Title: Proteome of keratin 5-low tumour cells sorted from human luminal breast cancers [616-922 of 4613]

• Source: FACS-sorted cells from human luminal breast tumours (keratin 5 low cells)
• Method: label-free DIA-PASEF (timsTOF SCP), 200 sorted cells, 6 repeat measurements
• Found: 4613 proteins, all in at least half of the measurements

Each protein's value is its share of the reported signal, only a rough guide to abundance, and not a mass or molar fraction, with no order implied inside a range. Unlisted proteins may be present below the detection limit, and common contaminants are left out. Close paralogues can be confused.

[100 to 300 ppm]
• ABHD10 (Palmitoyl-protein thioesterase ABHD10, mitochondrial)
• ACAA1 (3-ketoacyl-CoA thiolase, peroxisomal)
• ACOT1 (Acyl-coenzyme A thioesterase 1)
• ACOT13 (Acyl-coenzyme A thioesterase 13)
• ACSF2 (Medium-chain acyl-CoA ligase ACSF2, mitochondrial)
• ACSL4 (Long-chain-fatty-acid--CoA ligase 4)
• ACTN4 (Alpha-actinin-4)
• ACTR1A (Alpha-centractin)
• ACTR2 (Actin-related protein 2)
• ACTR3 (Actin-related protein 3)
• ACTR8 (Actin-related protein 8)
• ADAR (Double-stranded RNA-specific adenosine deaminase)
• AGL (Glycogen debranching enzyme)
• AHCYL1 (S-adenosylhomocysteine hydrolase-like protein 1)
• AIMP2 (Aminoacyl tRNA synthase complex-interacting multifunctional protein 2)
• AK3 (GTP:AMP phosphotransferase AK3, mitochondrial)
• ALDH1B1 (Aldehyde dehydrogenase X, mitochondrial)
• ALDH9A1 (4-trimethylaminobutyraldehyde dehydrogenase)
• ALYREF (THO complex subunit 4)
• ANXA4 (Annexin A4)
• ANXA7 (Annexin A7)
• APOO (MICOS complex subunit MIC26)
• ARF6 (ADP-ribosylation factor 6)
• ARHGDIA (Rho GDP-dissociation inhibitor 1)
• ARL8B (ADP-ribosylation factor-like protein 8B)
• ASS1 (Argininosuccinate synthase)
• ATAD3B (ATPase family AAA domain-containing protein 3B)
• ATP1A1 (Sodium/potassium-transporting ATPase subunit alpha-1)
• ATP1A2 (Sodium/potassium-transporting ATPase subunit alpha-2)
• ATP2A2 (Sarcoplasmic/endoplasmic reticulum calcium ATPase 2)
• ATP6V0A1 (V-type proton ATPase 116 kDa subunit a 1)
• AUH (Methylglutaconyl-CoA hydratase, mitochondrial)
• BCKDK (Branched-chain alpha-ketoacid dehydrogenase kinase)
• BCLAF1 (Bcl-2-associated transcription factor 1)
• BUB3 (Mitotic checkpoint protein BUB3)
• C8orf82 (UPF0598 protein C8orf82)
• CAPG (Macrophage-capping protein)
• CAPRIN1 (Caprin-1)
• CAPZB (F-actin-capping protein subunit beta)
• CAT (Catalase)
• CBR4 (3-oxoacyl-[acyl-carrier-protein] reductase)
• CBX3 (Chromobox protein homolog 3)
• CCDC51 (Mitochondrial potassium channel)
• CCT7 (T-complex protein 1 subunit eta)
• CDH1 (Cadherin-1)
• CERS2 (Ceramide synthase 2)
• CHDH (Choline dehydrogenase, mitochondrial)
• CIB1 (Calcium and integrin-binding protein 1)
• CLP1 (Polyribonucleotide 5'-hydroxyl-kinase Clp1)
• CLPP (ATP-dependent Clp protease proteolytic subunit, mitochondrial)
• COPG1 (Coatomer subunit gamma-1)
• COQ3 (Ubiquinone biosynthesis O-methyltransferase, mitochondrial)
• CPNE3 (Copine-3)
• CPT2 (Carnitine O-palmitoyltransferase 2, mitochondrial)
• CRACD (Capping protein-inhibiting regulator of actin dynamics)
• CSRP1 (Cysteine and glycine-rich protein 1)
• CSTF3 (Cleavage stimulation factor subunit 3)
• CTNNA2 (Catenin alpha-2)
• CTNND1 (Catenin delta-1)
• CUTA (Protein CutA)
• CYB5B (Cytochrome b5 type B)
• CYB5R3 (NADH-cytochrome b5 reductase 3)
• CYBRD1 (Plasma membrane ascorbate-dependent reductase CYBRD1)
• CYCS (Cytochrome c)
• CYFIP1 (Cytoplasmic FMR1-interacting protein 1)
• CYFIP2 (Cytoplasmic FMR1-interacting protein 2)
• DARS1 (Aspartate--tRNA ligase, cytoplasmic)
• DARS2 (Aspartate--tRNA ligase, mitochondrial)
• DAZAP1 (DAZ-associated protein 1)
• DCAKD (Dephospho-CoA kinase domain-containing protein)
• DCTN2 (Dynactin subunit 2)
• DDT (D-dopachrome decarboxylase)
• DDX18 (ATP-dependent RNA helicase DDX18)
• DDX21 (Nucleolar RNA helicase 2)
• DDX23 (Probable ATP-dependent RNA helicase DDX23)
• DDX3X (ATP-dependent RNA helicase DDX3X)
• DDX4 (Probable ATP-dependent RNA helicase DDX4)
• DDX46 (Probable ATP-dependent RNA helicase DDX46)
• DERL1 (Derlin-1)
• DNAJA2 (DnaJ homolog subfamily A member 2)
• DNAJB1 (DnaJ homolog subfamily B member 1)
• DSG2 (Desmoglein-2)
• DSTN (Destrin)
• EIF2S3 (Eukaryotic translation initiation factor 2 subunit 3)
• EIF3C (Eukaryotic translation initiation factor 3 subunit C)
• EIF5A (Eukaryotic translation initiation factor 5A-1)
• EIF6 (Eukaryotic translation initiation factor 6)
• EML4 (Echinoderm microtubule-associated protein-like 4)
• ENO2 (Gamma-enolase)
• EPHX1 (Epoxide hydrolase 1)
• EPRS1 (Bifunctional glutamate/proline--tRNA ligase)
• ERP44 (Endoplasmic reticulum resident protein 44)
• ESRP1 (Epithelial splicing regulatory protein 1)
• ETFDH (Electron transfer flavoprotein-ubiquinone oxidoreductase, mitochondrial)
• FANCM (Fanconi anemia group M protein)
• FASTKD2 (FAST kinase domain-containing protein 2, mitochondrial)
• FAU (Ubiquitin-like FUBI-ribosomal protein eS30 fusion protein)
• FKBP4 (Peptidyl-prolyl cis-trans isomerase FKBP4)
• FKBP5 (Peptidyl-prolyl cis-trans isomerase FKBP5)
• FLNA (Filamin-A)
• G3BP1 (Ras GTPase-activating protein-binding protein 1)
• G6PD (Glucose-6-phosphate 1-dehydrogenase)
• GALNT6 (Polypeptide N-acetylgalactosaminyltransferase 6)
• GALNT7 (N-acetylgalactosaminyltransferase 7)
• GAR1 (H/ACA ribonucleoprotein complex subunit 1)
• GC (Vitamin D-binding protein)
• GDI2 (Rab GDP dissociation inhibitor beta)
• GLO1 (Lactoylglutathione lyase)
• GNAT3 (Guanine nucleotide-binding protein G(t) subunit alpha-3)
• GNB2 (Guanine nucleotide-binding protein G(I)/G(S)/G(T) subunit beta-2)
• GNL3 (Guanine nucleotide-binding protein-like 3)
• GRHPR (Glyoxylate reductase/hydroxypyruvate reductase)
• GRPEL1 (GrpE protein homolog 1, mitochondrial)
• GSTP1 (Glutathione S-transferase P)
• H1-10 (Histone H1.10)
• HACD3 (Very-long-chain (3R)-3-hydroxyacyl-CoA dehydratase 3)
• HDHD5 (Haloacid dehalogenase-like hydrolase domain-containing 5)
• HLA-B (HLA class I histocompatibility antigen, B alpha chain)
• HLA-DRB1 (HLA class II histocompatibility antigen, DRB1 beta chain)
• HMGA1 (High mobility group protein HMG-I/HMG-Y)
• HMGCL (Hydroxymethylglutaryl-CoA lyase, mitochondrial)
• HMOX2 (Heme oxygenase 2)
• HNRNPUL1 (Heterogeneous nuclear ribonucleoprotein U-like protein 1)
• HSP90AB2P (Putative heat shock protein HSP 90-beta 2)
• HSPH1 (Heat shock protein 105 kDa)
• IGKC (Immunoglobulin kappa constant)
• IMPDH2 (Inosine-5'-monophosphate dehydrogenase 2)
• INO80 (Chromatin-remodeling ATPase INO80)
• IQGAP2 (Ras GTPase-activating-like protein IQGAP2)
• JUP (Junction plakoglobin)
• KPNB1 (Importin subunit beta-1)
• KTN1 (Kinectin)
• LAMP2 (Lysosome-associated membrane glycoprotein 2)
• LAMTOR1 (Ragulator complex protein LAMTOR1)
• LGALS3 (Galectin-3)
• LIMA1 (LIM domain and actin-binding protein 1)
• LRRC59 (Leucine-rich repeat-containing protein 59)
• LSM3 (U6 snRNA-associated Sm-like protein LSm3)
• LTF (Lactotransferrin)
• LUC7L2 (Putative RNA-binding protein Luc7-like 2)
• LYZ (Lysozyme C)
• M6PR (Cation-dependent mannose-6-phosphate receptor)
• MACROD1 (ADP-ribose glycohydrolase MACROD1)
• MANF (Mesencephalic astrocyte-derived neurotrophic factor)
• MAPK3 (Mitogen-activated protein kinase 3)
• MBNL2 (Muscleblind-like protein 2)
• MBOAT7 (Membrane-bound acylglycerophosphatidylinositol O-acyltransferase MBOAT7)
• MCAT (Malonyl-CoA-acyl carrier protein transacylase, mitochondrial)
• MEPCE (7SK snRNA methylphosphate capping enzyme)
• MIPEP (Mitochondrial intermediate peptidase)
• MPDZ (Multiple PDZ domain protein)
• MRPL12 (Large ribosomal subunit protein bL12m)
• MRPL13 (Large ribosomal subunit protein uL13m)
• MRPL15 (Large ribosomal subunit protein uL15m)
• MRPL17 (Large ribosomal subunit protein bL17m)
• MRPL19 (Large ribosomal subunit protein bL19m)
• MRPL38 (Large ribosomal subunit protein mL38)
• MRPL41 (Large ribosomal subunit protein mL41)
• MRPL45 (Large ribosomal subunit protein mL45)
• MRPS11 (Small ribosomal subunit protein uS11m)
• MRPS16 (Small ribosomal subunit protein bS16m)
• MRPS23 (Small ribosomal subunit protein mS23)
• MRPS28 (Small ribosomal subunit protein bS1m)
• MRPS31 (Small ribosomal subunit protein mS31)
• MTA2 (Metastasis-associated protein MTA2)
• MTDH (Protein LYRIC)
• MUC5AC (Mucin-5AC)
• MYEF2 (Myelin expression factor 2)
• MYH14 (Myosin-14)
• MYO1C (Unconventional myosin-Ic)
• MYO6 (Unconventional myosin-VI)
• NADK2 (NAD kinase 2, mitochondrial)
• NAMPT (Nicotinamide phosphoribosyltransferase)
• NAPA (Alpha-soluble NSF attachment protein)
• NAT10 (RNA cytidine acetyltransferase)
• NCSTN (Nicastrin)
• NDUFA12 (NADH dehydrogenase [ubiquinone] 1 alpha subcomplex subunit 12)
• NDUFB9 (NADH dehydrogenase [ubiquinone] 1 beta subcomplex subunit 9)
• NHERF1 (Na(+)/H(+) exchange regulatory cofactor NHE-RF1)
• NLN (Neurolysin, mitochondrial)
• NOLC1 (Nucleolar and coiled-body phosphoprotein 1)
• NRAS (GTPase NRas)
• NSDHL (Sterol-4-alpha-carboxylate 3-dehydrogenase, decarboxylating)
• NSF (Vesicle-fusing ATPase)
• NUCB2 (Nucleobindin-2)
• NUP210 (Nuclear pore membrane glycoprotein 210)
• NUP93 (Nuclear pore complex protein Nup93)
• PABPC3 (Polyadenylate-binding protein 3)
• PAFAH1B3 (Platelet-activating factor acetylhydrolase IB subunit alpha1)
• PCMT1 (Protein-L-isoaspartate(D-aspartate) O-methyltransferase)
• PCYOX1 (Prenylcysteine oxidase 1)
• PDLIM1 (PDZ and LIM domain protein 1)
• PDXDC1 (Pyridoxal-dependent decarboxylase domain-containing protein 1)
• PEBP1 (Phosphatidylethanolamine-binding protein 1)
• PGAM5 (Serine/threonine-protein phosphatase PGAM5, mitochondrial)
• PHF5A (PHD finger-like domain-containing protein 5A)
• PLEKHA5 (Pleckstrin homology domain-containing family A member 5)
• PNN (Pinin)
• POLDIP2 (Polymerase delta-interacting protein 2)
• POR (NADPH--cytochrome P450 reductase)
• POTEE (POTE ankyrin domain family member E)
• PPA2 (Inorganic pyrophosphatase 2, mitochondrial)
• PPP2R1A (Serine/threonine-protein phosphatase 2A 65 kDa regulatory subunit A alpha isoform)
• PPT1 (Palmitoyl-protein thioesterase 1)
• PRMT1 (Protein arginine N-methyltransferase 1)
• PRPF40A (Pre-mRNA-processing factor 40 homolog A)
• PRPF6 (Pre-mRNA-processing factor 6)
• PSMA4 (Proteasome subunit alpha type-4)
• PTMS (Parathymosin)
• PUF60 (Poly(U)-binding-splicing factor PUF60)
• QARS1 (Glutamine--tRNA ligase)
• RAB13 (Ras-related protein Rab-13)
• RAB1B (Ras-related protein Rab-1B)
• RAB27B (Ras-related protein Rab-27B)
• RAB31 (Ras-related protein Rab-31)
• RAB6B (Ras-related protein Rab-6B)
• RAD50 (DNA repair protein RAD50)
• RARS1 (Arginine--tRNA ligase, cytoplasmic)
• RBM14 (RNA-binding protein 14)
• RCN1 (Reticulocalbin-1)
• REEP6 (Receptor expression-enhancing protein 6)
• RHOC (Rho-related GTP-binding protein RhoC)
• RIDA (2-iminobutanoate/2-iminopropanoate deaminase)
• RMDN1 (Regulator of microtubule dynamics protein 1)
• RMDN3 (Regulator of microtubule dynamics protein 3)
• RNH1 (Ribonuclease inhibitor)
• RPAP1 (RNA polymerase II-associated protein 1)
• RPL13A (Large ribosomal subunit protein uL13)
• RPL18A (Large ribosomal subunit protein eL20)
• RPL26 (Large ribosomal subunit protein uL24)
• RPL30 (Large ribosomal subunit protein eL30)
• RPL35A (Large ribosomal subunit protein eL33)
• RPL5 (Large ribosomal subunit protein uL18)
• RPN2 (Dolichyl-diphosphooligosaccharide--protein glycosyltransferase subunit 2)
• RPS10 (Small ribosomal subunit protein eS10)
• RPS24 (Small ribosomal subunit protein eS24)
• RPS26 (Small ribosomal subunit protein eS26)
• RPS27L (Ribosomal protein eS27-like)
• RPS28 (Small ribosomal subunit protein eS28)
• RPS7 (Small ribosomal subunit protein eS7)
• RRBP1 (Ribosome-binding protein 1)
• RRP1 (Ribosomal RNA processing protein 1 homolog A)
• RRS1 (Ribosome biogenesis regulatory protein homolog)
• RTRAF (RNA transcription, translation and transport factor protein)
• S100A6 (Protein S100-A6)
• SAFB2 (Scaffold attachment factor B2)
• SAR1A (Small COPII coat GTPase SAR1A)
• SARNP (SAP domain-containing ribonucleoprotein)
• SEC11A (Signal peptidase complex catalytic subunit SEC11A)
• SEC16A (Protein transport protein Sec16A)
• SEC22B (Vesicle-trafficking protein SEC22b)
• SEC23B (Protein transport protein Sec23B)
• SEC24C (Protein transport protein Sec24C)
• SEC61A1 (Protein transport protein Sec61 subunit alpha isoform 1)
• SERBP1 (SERPINE1 mRNA-binding protein 1)
• SET (Protein SET)
• SF3A2 (Splicing factor 3A subunit 2)
• SF3A3 (Splicing factor 3A subunit 3)
• SF3B6 (Splicing factor 3B subunit 6)
• SH3GL1 (Endophilin-A2)
• SLC25A13 (Electrogenic aspartate/glutamate antiporter SLC25A13, mitochondrial)
• SLC25A18 (Mitochondrial glutamate carrier 2)
• SLC39A11 (Zinc transporter ZIP11)
• SLC44A1 (Choline transporter-like protein 1)
• SMARCA4 (SWI/SNF-related matrix-associated actin-dependent regulator of chromatin subfamily A member 4)
• SMARCC2 (SWI/SNF complex subunit SMARCC2)
• SMARCD2 (SWI/SNF-related matrix-associated actin-dependent regulator of chromatin subfamily D member 2)
• SNRPA1 (U2 small nuclear ribonucleoprotein A')
• SNRPD2 (Small nuclear ribonucleoprotein Sm D2)
• SON (Protein SON)
• SPR (Sepiapterin reductase)
• SRP9 (Signal recognition particle 9 kDa protein)
• SRSF11 (Serine/arginine-rich splicing factor 11)
• SRSF12 (Serine/arginine-rich splicing factor 12)
• SSRP1 (FACT complex subunit SSRP1)
• SUB1 (Activated RNA polymerase II transcriptional coactivator p15)
• SUCLA2 (Succinate--CoA ligase [ADP-forming] subunit beta, mitochondrial)
• SUMO1 (Small ubiquitin-related modifier 1)
• SUN2 (SUN domain-containing protein 2)
• SYTL2 (Synaptotagmin-like protein 2)
• TAF15 (TATA-binding protein-associated factor 2N)
• TCP1 (T-complex protein 1 subunit alpha)
• TECR (Very-long-chain enoyl-CoA reductase)
• TFRC (Transferrin receptor protein 1)
• THRAP3 (Thyroid hormone receptor-associated protein 3)
• TMED7 (Transmembrane emp24 domain-containing protein 7)
• TMEM11 (Transmembrane protein 11, mitochondrial)
• TMEM33 (Transmembrane protein 33)
• TMEM43 (Transmembrane protein 43)
• TMEM70 (Transmembrane protein 70, mitochondrial)
• TMX1 (Thioredoxin-related transmembrane protein 1)
• TOP1 (DNA topoisomerase 1)
• TOP2B (DNA topoisomerase 2-beta)
• TOR1AIP1 (Torsin-1A-interacting protein 1)
• TP53BP1 (TP53-binding protein 1)
• TRPS1 (Zinc finger transcription factor Trps1)
• TTLL12 (Tubulin--tyrosine ligase-like protein 12)
• TXNDC5 (Thioredoxin domain-containing protein 5)
• UBA1 (Ubiquitin-like modifier-activating enzyme 1)
• UBQLN4 (Ubiquilin-4)
• UBTF (Nucleolar transcription factor 1)
• UGP2 (UTP--glucose-1-phosphate uridylyltransferase)
• URB1 (Nucleolar pre-ribosomal-associated protein 1)
• USP39 (Ubiquitin carboxyl-terminal hydrolase 39)
• VAPB (Vesicle-associated membrane protein-associated protein B/C)
• WDR12 (Ribosome biogenesis protein WDR12)
• YWHAB (14-3-3 protein beta/alpha)